== mek-5 KH domain-containing protein in Caenorhabditis elegans [Q8MXD9] ==

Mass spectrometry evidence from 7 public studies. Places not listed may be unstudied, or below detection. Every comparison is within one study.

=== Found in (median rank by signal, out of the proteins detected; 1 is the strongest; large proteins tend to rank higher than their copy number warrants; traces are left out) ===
young adult; rank 530 of 4900 (1 study)
gonad; rank 400 of 2500 (1 study)
whole animal; rank 1100 of 4100 (2 studies, 730 to 1400)
adult worm; rank 880 of 2100 (1 study)
intestine; rank 1000 of 2100 (1 study)

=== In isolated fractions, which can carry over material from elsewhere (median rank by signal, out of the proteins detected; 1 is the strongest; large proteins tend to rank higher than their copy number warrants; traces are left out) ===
whole-animal lysate, insoluble fraction; rank 720 of 2700 (1 study)

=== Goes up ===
200 µg/mL silica nanoparticles vs water mock control [whole 4-day-old adult Caenorhabditis elegans EG1285 unc-47p::GFP GABAergic reporter worms]: 1.5× (n=6)

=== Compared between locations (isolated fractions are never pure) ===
gonad vs intestine, single-worm tissue [Caenorhabditis elegans]: 4× higher (n=6)
gonad vs intestine, tissue pooled from five worms [Caenorhabditis elegans]: 2× higher (n=4)
gonad vs intestine [Caenorhabditis elegans]: 3.7× higher (n=3)